# Signal recognition particle subunit SRP54 (Srp54) in Mus musculus [P14576] (entries 1 to 182 of 365)

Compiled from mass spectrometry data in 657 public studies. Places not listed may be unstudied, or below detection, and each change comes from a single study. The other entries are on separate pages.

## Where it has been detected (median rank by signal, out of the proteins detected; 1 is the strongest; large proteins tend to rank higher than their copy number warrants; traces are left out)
- B16 cells: #320 of 5600 (1 study)
- embryo head: #370 of 7400 (1 study)
- mammary xenograft tumor (Homo sapiens with Mus musculus): #390 of 8100 (1 study)
- submandibular gland: #270 of 3900 (1 study)
- ML-1 cells: #380 of 7000 (1 study)
- pancreas: #280 of 4000 (4 studies, 120 to 610)
- lacrimal gland: #180 of 1500 (1 study)
- B16-F10 cells: #410 of 7400 (1 study)
- LLC cells: #400 of 5500 (1 study)
- spermatocytes: #490 of 7000 (1 study)
- lung fibroblasts: #500 of 7100 (1 study)
- Paneth cells (Mus musculus with Salmonella enterica): #470 of 4600 (1 study)
- Paneth cells: #470 of 4600 (1 study)
- colon epithelium (Mus musculus with Citrobacter rodentium): #640 of 6300 (1 study)
- lymph node T cells: #690 of 7000 (1 study)
- NSC-34 cells: #700 of 6300 (1 study)
- reticulocytes: #400 of 2000 (1 study)
- γδT17 cells: #720 of 6100 (1 study)
- Th2 cells: #790 of 7200 (2 studies, 770 to 810)
- pancreatic islets: #710 of 5700 (6 studies, 340 to 920)
- N9 microglia: #810 of 6300 (1 study)
- mini-oocytes: #810 of 6000 (1 study)
- cortical astrocytes: #840 of 6500 (1 study)
- tenocytes: #820 of 6200 (1 study)
- blood progenitor cells: #990 of 8300 (1 study)
- Th17 cells: #750 of 4600 (2 studies, 390 to 1100)
- LM3 cells: #840 of 5800 (1 study)
- fibroblasts: #890 of 6400 (2 studies, 460 to 1300)
- activated B cells: #1000 of 7800 (2 studies, 880 to 1100)
- sublingual gland: #710 of 3900 (1 study)
- cytotoxic T cells: #930 of 6600 (5 studies, 630 to 1000)
- dentate gyrus granule cell layer: #700 of 3700 (1 study)
- skin fibroblasts: #850 of 5400 (1 study)
- embryonic cerebral cortex: #930 of 6200 (2 studies, 810 to 1000)
- spinal cord neural stem cells: #880 of 5400 (1 study)
- hematopoietic progenitor cells: #1000 of 6600 (1 study)
- BMA3.1A7 cells: #920 of 5500 (1 study)
- T cells: #960 of 6100 (3 studies, 560 to 1100)
- hepatoma cells: #1100 of 8600 (1 study)
- Hoxb8 progenitor cells: #890 of 4800 (1 study)
- iKras PDAC cells: #920 of 5100 (1 study)
- somites: #1100 of 7500 (1 study)
- Ba/F3 cells: #920 of 4900 (3 studies, 730 to 960)
- CD8+ T cells: #1100 of 6500 (15 studies, middle half 810 to 1200)
- anterior presomitic mesoderm: #1100 of 7500 (1 study)
- head: #1000 of 5800 (1 study)
- granulosa cells: #750 of 3200 (1 study)
- posterior presomitic mesoderm: #1100 of 7400 (1 study)
- gastric epithelial cells: #880 of 4400 (1 study)
- colon epithelial cells: #920 of 4700 (5 studies, 630 to 1800)
- thymus: #1200 of 7800 (3 studies, 1000 to 1600)
- neocortex: #980 of 5100 (1 study)
- Hoxb8-FL cells: #700 of 2600 (1 study)
- preMegE bone marrow progenitors: #890 of 4200 (1 study)
- preCFU-E bone marrow progenitors: #920 of 4400 (1 study)
- pericytes: #980 of 5000 (1 study)
- MIN6 cells: #1000 of 5600 (2 studies, 830 to 1300)
- leukemia stem cells: #1100 of 6100 (2 studies, 720 to 1400)
- forebrain: #1200 of 7600 (1 study)
- pancreatic epithelial cells: #1000 of 5400 (1 study)
- spinal cord stem cell cultures: #990 of 4900 (1 study)
- liver sinusoidal endothelial cells: #1100 of 6500 (1 study)
- lineage-negative bone marrow cells: #910 of 4000 (1 study)
- alveolar type 2 cells: #890 of 3700 (1 study)
- CD4+ T cells: #1200 of 6600 (8 studies, middle half 1000 to 1300)
- Neuro-2a cells: #1200 of 6900 (3 studies, 950 to 2000)
- hippocampal CA pyramidal cell layer: #900 of 3800 (1 study)
- neural retina: #1200 of 6200 (2 studies, 740 to 1600)
- calvarial osteoblasts: #1100 of 4800 (1 study)
- MEF cells: #1100 of 5100 (1 study)
- spleen B cells: #1200 of 5900 (2 studies, 1000 to 1300)
- spinal cord macrophages: #1400 of 8400 (1 study)
- kidney tubules: #1200 of 6100 (2 studies, 1100 to 1300)
- natural killer cells: #1100 of 4600 (2 studies, 1000 to 1100)
- MutuDC cells: #1300 of 6400 (1 study)
- cultured microglia: #1300 of 7000 (1 study)
- naive CD8+ T cells: #1100 of 4700 (2 studies)
- MPC3 cells: #800 of 2500 (1 study)
- neural stem cells: #1000 of 4000 (3 studies, 790 to 1700)
- lens: #890 of 3100 (2 studies, 870 to 920)
- RAW264.7 cells: #1100 of 4900 (5 studies, 860 to 1900)
- bEnd.3 cells: #1200 of 5300 (2 studies, 1000 to 1300)
- fetal liver HSPCs: #1000 of 3800 (1 study)
- retinal progenitor cells: #1100 of 4700 (1 study)
- pancreatic cancer organoids: #1200 of 5100 (1 study)
- B cells: #1300 of 6000 (3 studies, 880 to 1400)
- C2C12 cells: #1300 of 6100 (2 studies, 1200 to 1400)
- KPK cells: #1000 of 3700 (1 study)
- CLU177 cells: #1100 of 4100 (1 study)
- visceral adipose tissue: #1600 of 8700 (1 study)
- spleen: #1400 of 6600 (11 studies, middle half 1100 to 1800)
- pluripotent stem cells: #1400 of 7000 (1 study)
- hippocampal graft (Homo sapiens with Mus musculus): #1500 of 7600 (1 study)
- kidney glomerulus: #1600 of 8800 (1 study)
- preosteoclasts: #1300 of 5600 (1 study)
- spermatogonia: #1300 of 5900 (2 studies, 890 to 1800)
- T-cell blasts: #1100 of 4100 (1 study)
- activated CD4+ T cells: #1200 of 4600 (2 studies, 940 to 1400)
- gastruloids: #1200 of 5000 (1 study)
- bone marrow monocytes: #1100 of 4100 (1 study)
- prostate: #970 of 3100 (2 studies, 800 to 1100)
- NIH-3T3 cells: #1200 of 4900 (5 studies, 900 to 1700)
- Pfa1 cells: #1100 of 4100 (1 study)
- paw skin: #1500 of 6900 (2 studies, 1300 to 1700)
- epididymal white adipose tissue: #1200 of 4800 (3 studies, 1200 to 4300)
- embryonic stem cells: #1200 of 4900 (26 studies, middle half 920 to 1600)
- IMG microglial cells: #1600 of 7700 (2 studies, 1500 to 1700)
- cortical neurons: #1300 of 5500 (7 studies, 640 to 1900)
- AML cells: #1300 of 5600 (1 study)
- pancreatic cancer cells: #1500 of 7100 (1 study)
- ileum: #1400 of 6100 (1 study)
- forebrain excitatory neurons: #1200 of 4700 (1 study)
- microglia: #1400 of 6000 (9 studies, middle half 1200 to 1500)
- peritoneal exudate cells: #1300 of 4700 (1 study)
- liver: #1300 of 4800 (89 studies, middle half 950 to 1500)
- round spermatids: #1400 of 6100 (2 studies, 1100 to 1800)
- neural progenitor cells: #1300 of 4600 (2 studies, 1200 to 1400)
- J774A.1 cells: #1400 of 5900 (1 study)
- monocytic MDSCs: #810 of 1900 (1 study)
- thalamus: #1800 of 8800 (1 study)
- activated T cells: #900 of 2300 (1 study)
- subcutaneous adipose tissue: #1800 of 8700 (1 study)
- cortical neurons (Mus musculus with West Nile virus): #1300 of 4800 (1 study)
- colon (Mus musculus with Citrobacter rodentium): #1300 of 4700 (1 study)
- embryonic fibroblasts: #1300 of 4800 (26 studies, middle half 1000 to 1500)
- cancer-associated fibroblasts: #1400 of 5500 (1 study)
- immortalized macrophages: #1300 of 4900 (1 study)
- KP-1 cells: #1200 of 3600 (1 study)
- BV-2 cells: #1500 of 6000 (5 studies, 300 to 1900)
- dorsal root ganglion: #1700 of 7900 (3 studies, 580 to 2200)
- Hoxb8-derived neutrophils: #1200 of 3900 (1 study)
- peritoneal macrophages: #1600 of 6800 (1 study)
- neuroblastoma tumor: #1800 of 8200 (2 studies, 1600 to 1900)
- kidney medullary cells: #1300 of 4200 (1 study)
- glomeruli: #2000 of 9700 (1 study)
- testis: #1500 of 5900 (7 studies, 960 to 2300)
- CGR8 cells: #1500 of 6000 (1 study)
- immortalized bone marrow-derived macrophages: #1400 of 4800 (4 studies, 1200 to 2100)
- femur: #1600 of 6200 (1 study)
- cerebral cortex: #1600 of 6300 (11 studies, middle half 1100 to 2700)
- blood basophils: #1200 of 3700 (1 study)
- RAW264.7 cells (Mus musculus with Streptococcus suis): #1100 of 2800 (1 study)
- diaphragm: #1600 of 6100 (1 study)
- bone marrow-derived macrophages: #1400 of 5100 (11 studies, middle half 1100 to 1800)
- cardiac outflow tract: #1600 of 6200 (1 study)
- intestinal organoids: #1400 of 4600 (3 studies, 1300 to 1400)
- muscle: #1200 of 3500 (2 studies, 1100 to 1300)
- lung adenocarcinoma cells: #1500 of 5500 (1 study)
- inhibitory forebrain neurons: #1300 of 3800 (1 study)
- blood myeloid cells: #1600 of 6000 (1 study)
- small cell lung cancer cells: #1600 of 5700 (1 study)
- liver endothelial cells: #1300 of 4100 (1 study)
- stomach: #1800 of 7700 (3 studies, 870 to 2000)
- intestine: #1800 of 7600 (3 studies, 1300 to 3000)
- proximal colon: #1600 of 5900 (1 study)
- peritoneal mast cells: #1400 of 4700 (1 study)
- Hoxb8-derived macrophages: #1500 of 5100 (2 studies, 1300 to 1700)
- retina: #1400 of 4400 (13 studies, middle half 1300 to 1600)
- mammary tumor cells: #1100 of 2700 (1 study)
- forearm bone: #1700 of 6400 (1 study)
- hepatocytes: #1300 of 3900 (5 studies, 490 to 2000)
- MH22a cells: #1700 of 6300 (1 study)
- TtT/GF cells: #960 of 2000 (1 study)
- left atrium: #1600 of 5300 (2 studies, 1400 to 1700)
- GT1-7 cells: #1300 of 3700 (1 study)
- lung tumor: #1600 of 5000 (2 studies, 1400 to 1700)
- distal colon: #1700 of 6000 (1 study)
- bone marrow pro/pre-B cells: #1400 of 4200 (1 study)
- right atrium: #1700 of 5500 (2 studies, 1500 to 1800)
- E0771 cells: #1700 of 6000 (1 study)
- primary hepatocytes: #1600 of 4900 (2 studies, 1300 to 1900)
- lymph node fibroblastic reticular cells: #1200 of 2800 (1 study)
- naive CD4+ T cells: #1300 of 3500 (4 studies, 640 to 1700)
- pelvis: #1800 of 6100 (1 study)
- heart left ventricle: #1600 of 5000 (3 studies, 700 to 1600)
- splenic red pulp macrophages: #1900 of 6400 (1 study)
- alveolar macrophages: #1500 of 4000 (1 study)
- ovary: #1900 of 6900 (2 studies, 1300 to 2600)
- intestinal epithelial cells: #2000 of 7300 (1 study)
- muscle stem cells: #1800 of 5900 (2 studies, 1100 to 2500)
- primary myoblasts: #1600 of 5000 (2 studies, 1300 to 2000)
- bone marrow: #1800 of 6200 (3 studies, 1300 to 2100)